# psmb1 Proteasome subunit beta, Xenopus tropicalis [Q6P8E4]

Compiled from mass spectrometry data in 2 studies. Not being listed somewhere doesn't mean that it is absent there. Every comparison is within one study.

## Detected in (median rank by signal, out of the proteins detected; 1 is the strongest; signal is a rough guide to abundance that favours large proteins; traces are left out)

* embryo | #350 of 1900 (1 study)
* back skin | #540 of 2100 (1 study)
* toe tip | #610 of 2300 (1 study)
* toe tip with claw | #620 of 2100 (1 study)